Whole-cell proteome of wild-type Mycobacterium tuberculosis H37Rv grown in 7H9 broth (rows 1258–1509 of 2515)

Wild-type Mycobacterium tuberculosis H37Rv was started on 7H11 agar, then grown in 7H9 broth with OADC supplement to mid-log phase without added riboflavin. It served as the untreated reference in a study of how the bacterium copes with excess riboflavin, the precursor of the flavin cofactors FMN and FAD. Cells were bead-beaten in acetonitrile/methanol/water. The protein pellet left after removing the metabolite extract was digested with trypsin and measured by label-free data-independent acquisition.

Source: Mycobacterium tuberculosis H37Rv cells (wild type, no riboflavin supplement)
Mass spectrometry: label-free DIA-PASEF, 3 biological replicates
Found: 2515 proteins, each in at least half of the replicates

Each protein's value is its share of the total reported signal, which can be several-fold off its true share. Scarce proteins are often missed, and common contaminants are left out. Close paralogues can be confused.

gene or accession	protein id	name	amount (ppm)
cobN	Rv2062c	Cobalamin biosynthesis protein CobN	170
ahpE	P9WIE3	Alkyl hydroperoxide reductase E	170
pup	P9WHN5	Prokaryotic ubiquitin-like protein Pup	170
uppS	P9WFF7	Decaprenyl diphosphate synthase	170
Rv0966c	P9WKM1	Uncharacterized protein Rv0966c	170
Rv0223c	Rv0223c	Probable aldehyde dehydrogenase	170
Rv3342	P9WK01	Uncharacterized methyltransferase Rv3342	170
Rv1156	Rv1156	Conserved protein	170
hisF	P9WMM3	Imidazole glycerol phosphate synthase subunit HisF	170
mmsB	P9WNY5	Probable 3-hydroxyisobutyrate dehydrogenase	170
Rv3644c	Rv3644c	Possible DNA polymerase	170
pdxT	P9WII7	Pyridoxal 5'-phosphate synthase subunit PdxT	170
ispH2	P9WKG1	4-hydroxy-3-methylbut-2-enyl diphosphate reductase 2	170
Rv1429	Rv1429	Conserved protein	170
Rv0571c	P9WHK1	Putative phosphoribosyl transferase Rv0571c	170
Rv0999	Rv0999	Unknown protein	170
Rv2609c	Rv2609c	Probable conserved membrane protein	170
nat	P9WJI5	Arylamine N-acetyltransferase	160
Rv0492c	P9WMV7	Uncharacterized GMC-type oxidoreductase Rv0492c	160
hsaC	P9WNW7	Iron-dependent extradiol dioxygenase	160
lpqW	P9WGU7	Probable monoacyl phosphatidylinositol tetramannoside-binding protein LpqW	160
Rv1086	P9WFF5	(2Z,6E)-farnesyl diphosphate synthase	160
Rv3773c	Rv3773c	Conserved protein	160
mca	P9WJN1	Mycothiol S-conjugate amidase	160
Rv2616	Rv2616	Conserved protein	160
Rv0687	P9WGS7	Uncharacterized NAD-dependent oxidoreductase Rv0687	160
uvrB	P9WFC7	UvrABC system protein B	160
mce4F	Rv3494c	Mce-family protein Mce4F	160
Rv0472c	P9WMD9	Uncharacterized HTH-type transcriptional regulator Rv0472c	160
Rv1516c	Rv1516c	Probable sugar transferase	160
pncB1	P9WJI9	Nicotinate phosphoribosyltransferase pncB1	160
Rv2203	P9WLI7	Uncharacterized protein Rv2203	160
phoU2	P9WI95	Phosphate-specific transport system accessory protein PhoU homolog 2	160
Rv3212	Rv3212	Conserved alanine valine rich protein	160
Rv3054c	Rv3054c	NADPH-dependent FMN reductase-like domain-containing protein	160
lprQ	P9WKV3	L,D-transpeptidase 5	160
alr	P9WQA9	Alanine racemase	160
Rv2989	Rv2989	Probable transcriptional regulatory protein	160
suhB	P9WKI9	Inositol-1-monophosphatase SuhB	160
argJ	P9WPZ3	Arginine biosynthesis bifunctional protein ArgJ	160
echA17	P9WNN3	Probable enoyl-CoA hydratase EchA17	160
Rv1874	Rv1874	Unknown protein	160
Rv2435c	Rv2435c	Probable cyclase (adenylyl- or guanylyl-)(adenylate- or guanylate-)	160
Rv3591c	Rv3591c	Possible hydrolase	160
Rv1476	O53167	Membrane protein Rv1476	160
hrcA	P9WMK3	Heat-inducible transcription repressor HrcA	160
mtnN	P9WJM3	5'-methylthioadenosine/S-adenosylhomocysteine nucleosidase	160
Rv3548c	Rv3548c	Probable short-chain type dehydrogenase/reductase	160
Rv1407	P9WGX3	Putative methyltransferase Rv1407	160
fabG3	P9WGT1	3-alpha-(or 20-beta)-hydroxysteroid dehydrogenase	160
Rv3254	O05897	Protein Rv3254	160
cyp143	P9WPL3	Cytochrome P450 143	160
Rv3404c	P9WKZ3	dTDP-4-amino-4,6-dideoxyglucose formyltransferase	160
Rv2212	P9WMU7	Uncharacterized protein Rv2212	160
fadD8	O06417	Medium/long-chain-fatty-acid--CoA ligase FadD8	160
cyp135B1	P9WPM9	Putative cytochrome P450 135B1	160
Rv3131	P9WIZ7	Putative NAD(P)H nitroreductase Rv3131	160
Rv0493c	P9WKU7	Uncharacterized protein Rv0493c	160
Rv2186c	Rv2186c	Polyketide cyclase / dehydrase and lipid transport	160
Rv1707	Rv1707	Probable conserved transmembrane protein	160
omt	Rv1153c	Probable O-methyltransferase Omt	160
Rv2567	P9WL97	Uncharacterized protein Rv2567	150
Rv2581c	P9WMW3	Uncharacterized protein Rv2581c	150
Rv2672	Rv2672	Possible secreted protease	150
cobQ2	Rv3713	Possible cobyric acid synthase CobQ2	150
recN	P9WHI7	DNA repair protein RecN	150
Rv1507c	P9WLW5	Uncharacterized protein Rv1507c	150
cysK1	P9WP55	O-acetylserine sulfhydrylase	150
pimA	P9WMZ5	Phosphatidyl-myo-inositol mannosyltransferase	150
Rv1320c	P9WQ29	Uncharacterized protein Rv1320c	150
celA1	Rv0062	Possible cellulase CelA1 (endoglucanase) (endo-1,4-beta-glucanase) (FI-cmcase) (carboxymethyl cellulase)	150
ethA	P9WNF9	FAD-containing monooxygenase EthA	150
mutT1	P9WIY3	8-oxo-(d)GTP phosphatase	150
purN	P9WHM5	Phosphoribosylglycinamide formyltransferase	150
lrpA	I6YBQ3	HTH-type transcriptional regulator LrpA	150
Rv1754c	Rv1754c	Conserved protein	150
Rv1019	Rv1019	Probable transcriptional regulatory protein (probably TetR-family)	150
Rv0332	Rv0332	Conserved protein	150
PPE4	P9WI43	PPE family protein PPE4	150
Rv1719	P71977	HTH-type transcriptional regulator Rv1719	150
Rv0862c	Rv0862c	Conserved protein	150
Rv1866	P95149	Probable CoA-transferase Rv1866	150
Rv0812	Q79FW0	Bifunctional aminodeoxychorismate lyase / D-amino acid transaminase	150
mmpR5	I6Y8F7	HTH-type transcriptional regulator MmpR5	150
Rv2042c	Rv2042c	Conserved protein	150
ctaD	P9WP71	Probable cytochrome c oxidase subunit 1	150
Rv2028c	P9WFD9	Universal stress protein Rv2028c	150
Rv3786c	P9WKW9	Uncharacterized protein Rv3786c	150
fadD5	Rv0166	Probable fatty-acid-CoA ligase FadD5 (fatty-acid-CoA synthetase) (fatty-acid-CoA synthase)	150
Rv0743c	Rv0743c	DUF6036 domain-containing protein	150
Rv2179c	P9WJ73	3'-5' exoribonuclease Rv2179c	150
Rv0633c	Rv0633c	Possible exported protein	150
bkdB	P9WIS1	3-methyl-2-oxobutanoate dehydrogenase subunit beta	150
Rv1106c	P9WQP7	3 beta-hydroxysteroid dehydrogenase/Delta 5-->4-isomerase	150
Rv3691	O69659	Uncharacterized membrane protein Rv3691	150
PPE33	P9WI03	Uncharacterized PPE family protein PPE33	150
Rv0811c	Rv0811c	Conserved protein	150
Rv0910	P9WJ05	Toxin Rv0910	150
Rv3753c	O69720	Protein Rv3753c	150
Rv2901c	P9WL27	Uncharacterized protein Rv2901c	150
Rv0303	Rv0303	Probable dehydrogenase/reductase	150
serB1	P9WGJ3	Phosphoserine phosphatase SerB1	150
cysM	P9WP53	O-phosphoserine sulfhydrylase	150
Rv2739c	Rv2739c	Possible alanine rich transferase	150
Rv1425	P9WKC1	Putative diacyglycerol O-acyltransferase Rv1425	150
Rv1742	Rv1742	Unknown protein	150
infA	P9WKK3	Translation initiation factor IF-1	150
xseA	P9WF31	Exodeoxyribonuclease 7 large subunit	150
uvrD1	P9WMQ1	ATP-dependent DNA helicase UvrD1	150
ispE	P9WKG7	4-diphosphocytidyl-2-C-methyl-D-erythritol kinase	150
csm3	P9WJF9	CRISPR system Cms endoribonuclease Csm3	150
Rv2360c	Rv2360c	Unknown protein	150
lpdA	P9WHH7	NAD(P)H dehydrogenase (quinone)	150
Rv1466	Rv1466	Conserved protein	150
nuoL	P9WIW1	NADH-quinone oxidoreductase subunit L	150
nusB	P9WIV1	Transcription antitermination protein NusB	150
ctpH	Rv0425c	Possible metal cation transporting P-type ATPase CtpH	150
Rv2137c	Rv2137c	Uncharacterized protein	150
Rv0365c	Rv0365c	Conserved protein	150
Rv0177	Rv0177	Probable conserved Mce associated protein	140
Rv1178	O50434	Probable aminotransferase Rv1178	140
Rv0802c	P9WQG7	Acetyl- and succinyl-CoA transferase Rv0802c	140
Rv2554c	P9WGV7	Putative pre-16S rRNA nuclease	140
dnaE1	P9WNT7	DNA polymerase III subunit alpha	140
Rv2765	Rv2765	Probable alanine rich hydrolase	140
ldtB	I6Y9J2	L,D-transpeptidase 2	140
apa	P9WIR7	Alanine and proline-rich secreted protein Apa	140
Rv2799	Rv2799	Probable membrane protein	140
PPE32	P9WI05	PPE family protein PPE32	140
murC	P9WJL7	UDP-N-acetylmuramate--L-alanine ligase	140
Rv3038c	Rv3038c	Conserved protein	140
Rv0765c	Rv0765c	Probable oxidoreductase	140
Rv1762c	O06797	Encapsulin nanocompartment protein Rv1762c	140
Rv2681	Rv2681	Conserved hypothetical alanine rich protein	140
Rv0199	Rv0199	Probable conserved membrane protein	140
Rv0309	Rv0309	Possible conserved exported protein	140
narH	Rv1162	Probable respiratory nitrate reductase (beta chain) NarH	140
sadH	P9WGP9	Putative oxidoreductase SadH	140
Rv1486c	P9WLX3	Uncharacterized protein Rv1486c	140
mftD	P9WND7	Pre-mycofactocin synthase	140
Rv0310c	Rv0310c	Conserved protein	140
proX	Rv3759c	Possible osmoprotectant (glycine betaine/carnitine/choline/L-proline) binding lipoprotein ProX	140
vapC47	P9WF49	Ribonuclease VapC47	140
echA11	Rv1141c	Probable enoyl-CoA hydratase EchA11 (enoyl hydrase) (unsaturated acyl-CoA hydratase) (crotonase)	140
Rv0133	Rv0133	GCN5-related N-acetyltransferase	140
pknK	P9WI65	Serine/threonine-protein kinase PknK	140
Rv0184	Rv0184	Conserved hypothetical protein	140
galU	Rv0993		140
Rv2090	P9WNU3	5'-3' exonuclease	140
Rv2026c	P9WFD1	Universal stress protein Rv2026c	140
Rv0528	Rv0528	Probable conserved transmembrane protein	140
accD1	I6YDK7	Biotin-dependent 3-methylcrotonyl-coenzyme A carboxylase beta1 subunit	140
mtcA2	P9WPJ9	Carbonic anhydrase 2	140
murG	P9WJK9	UDP-N-acetylglucosamine--N-acetylmuramyl-(pentapeptide) pyrophosphoryl-undecaprenol N-acetylglucosamine transferase	140
Rv2991	Rv2991	Conserved protein	140
Rv2228c	P9WLH5	Bifunctional protein Rv2228c	140
Rv3626c	Rv3626c	Hydrolase	140
pyrC	P9WHL3	Dihydroorotase	140
mmaA1	P9WPB1	Mycolic acid methyltransferase MmaA1	140
deaD	P9WH05	ATP-dependent RNA helicase DeaD	140
Rv0880	P9WMF1	HTH-type transcriptional regulator Rv0880	140
scoA	P9WPW5	Probable succinyl-CoA:3-ketoacid coenzyme A transferase subunit A	140
Rv2857c	Rv2857c	Probable short-chain type dehydrogenase/reductase	140
Rv0939	Rv0939	Possible bifunctional enzyme: 2-hydroxyhepta-2,4-diene-1,7-dioate isomerase (HHDD isomerase) + cyclase/dehydrase	140
Rv3482c	Rv3482c	Probable conserved membrane protein	140
Rv3732	Rv3732	Conserved protein	130
menG	P9WFR3	Demethylmenaquinone methyltransferase	130
higA1	P9WJA7	Antitoxin HigA1	130
aftA	P9WN03	Galactan 5-O-arabinofuranosyltransferase	130
kshA	P71875	3-ketosteroid-9-alpha-monooxygenase, oxygenase component	130
Rv2516c	Rv2516c	Helix-turn-helix domain-containing protein	130
tsaD	P9WHT7	tRNA N6-adenosine threonylcarbamoyltransferase	130
cya	P9WQ35	Adenylate cyclase	130
leuD	P9WK95	3-isopropylmalate dehydratase small subunit	130
pknF	P9WI75	Serine/threonine-protein kinase PknF	130
nrdZ	P9WH77	Vitamin B12-dependent ribonucleoside-diphosphate reductase	130
phoU1	P9WI97	Phosphate-specific transport system accessory protein PhoU homolog 1	130
acg	P9WIZ9	Putative NAD(P)H nitroreductase acg	130
ltp1	Rv2790c	Probable lipid-transfer protein Ltp1	130
scoB	P9WPW3	Probable succinyl-CoA:3-ketoacid coenzyme A transferase subunit B	130
Rv3329	O53379	Probable aminotransferase Rv3329	130
Rv3631	Rv3631	Possible transferase (possibly glycosyltransferase)	130
papA2	P9WIK7	Trehalose-2-sulfate acyltransferase PapA2	130
Rv2840c	Rv2840c	YlxR domain-containing protein	130
Rv3524	Rv3524	Probable conserved membrane protein	130
recR	P9WHI3	Recombination protein RecR	130
Rv0914c	Rv0914c	Possible lipid carrier protein or keto acyl-CoA thiolase	130
narS	O53857	Sensor histidine kinase NarS	130
ureB	P9WFE9	Urease subunit beta	130
htm	P9WKL5	2-heptyl-1-hydroxyquinolin-4(1H)-one methyltransferase	130
nrp	Q10896	Isonitrile lipopeptide synthase	130
darG	O53605	DNA ADP-ribosyl glycohydrolase	130
Rv0986	P9WQK1	Uncharacterized ABC transporter ATP-binding protein Rv0986	130
Rv2035	Rv2035	Conserved hypothetical protein	130
Rv2197c	P9WLI9	Uncharacterized protein Rv2197c	130
coaA	P9WPA7	Pantothenate kinase	130
proV	Rv3758c	Possible osmoprotectant (glycine betaine/carnitine/choline/L-proline) transport ATP-binding protein ABC transporter ProV	130
Rv1251c	Rv1251c	Uncharacterized protein	130
Rv0158	Rv0158	Probable transcriptional regulatory protein (possibly TetR-family)	130
rpe	P9WI51	Ribulose-phosphate 3-epimerase	130
Rv1339	P9WGC1	Uncharacterized protein Rv1339	130
lgt	P9WK93	Phosphatidylglycerol--prolipoprotein diacylglyceryl transferase	130
nnr	P9WF11	Bifunctional NAD(P)H-hydrate repair enzyme Nnr	130
idsA2	O53507	(2E,6E)-farnesyl diphosphate synthase	130
vapC51	L0T5V6	Ribonuclease VapC51	130
mez	P9WK25	Putative malate oxidoreductase [NAD]	130
ftsQ	P9WNA1	Cell division protein FtsQ	130
Rv0817c	Rv0817c	Probable conserved exported protein	130
fadE12	P9WQG3	Acyl-CoA dehydrogenase FadE12	130
recB	P9WMQ3	RecBCD enzyme subunit RecB	130
Rv3492c	Rv3492c	Conserved hypothetical Mce associated protein	130
Rv2515c	Rv2515c	HTH cro/C1-type domain-containing protein	130
Rv1830	P9WME5	Uncharacterized HTH-type transcriptional regulator Rv1830	130
dppD	Rv3663c	Probable dipeptide-transport ATP-binding protein ABC transporter DppD	130
Rv0394c	Rv0394c	Possible secreted protein	130
Rv1632c	Rv1632c	DUF402 domain-containing protein	130
Rv1524	P9WN07	Uncharacterized glycosyltransferase Rv1524	130
epiA	Rv1512	Probable nucleotide-sugar epimerase EpiA	130
Rv0807	Rv0807	Conserved hypothetical protein	130
murA	P9WJM1	UDP-N-acetylglucosamine 1-carboxyvinyltransferase	130
Rv0360c	Rv0360c	Conserved protein	130
Rv2184c	O53518	Protein Rv2184c	130
Rv2558	P9WLA3	Uncharacterized protein Rv2558	130
Rv0726c	P9WFI7	Putative S-adenosyl-L-methionine-dependent methyltransferase Rv0726c	130
Rv2949c	P9WIC5	Chorismate pyruvate-lyase	130
cydD	Rv1621c	Probable 'component linked with the assembly of cytochrome' transport transmembrane ATP-binding protein ABC transporter CydD	130
Rv2206	P9WLI5	Uncharacterized protein Rv2206	130
thiE	P9WG75	Thiamine-phosphate synthase	130
folA	P9WNX1	Dihydrofolate reductase	130
Rv2242	P9WPH5	Uncharacterized protein Rv2242	130
tam	P9WGA3	Probable trans-aconitate 2-methyltransferase	130
lysX	P9WFU7	Lysylphosphatidylglycerol biosynthesis bifunctional protein LysX	120
Rv1063c	P9WIY9	Uncharacterized NTE family protein Rv1063c	120
Rv1496	P9WPZ1	Probable GTPase Rv1496	120
Rv2008c	P9WLM9	Uncharacterized protein Rv2008c	120
Rv3035	I6XFZ8	Protein Rv3035	120
Rv1159A	P9WI93	Putative pterin-4-alpha-carbinolamine dehydratase	120
Rv2260	Rv2260	Conserved hypothetical protein	120
Rv0161	Rv0161	Possible oxidoreductase	120
ribD	Rv2671		120
der	P9WNL3	GTPase Der	120
fadE26	I6YCA3	Acyl-CoA dehydrogenase FadE26	120
secBL	P95257	SecB-like chaperone Rv1957	120
Rv1732c	Rv1732c	Conserved protein	120
lpqZ	Rv1244	Probable lipoprotein LpqZ	120
Rv3779	Rv3779	Probable conserved transmembrane protein alanine and leucine rich	120
fadD3	P96843	3-[(3aS,4S,7aS)-7a-methyl-1,5-dioxo-octahydro-1H-inden-4-yl]propanoyl:CoA ligase	120
add	P63907	Adenosine deaminase	120
pks7	Rv1661	Probable polyketide synthase Pks7	120
Rv3837c	Rv3837c	Probable phosphoglycerate mutase (phosphoglyceromutase) (phosphoglycerate phosphomutase)	120
Rv2627c	P9WL67	Uncharacterized protein Rv2627c	120
mutA	P9WJK7	Probable methylmalonyl-CoA mutase small subunit	120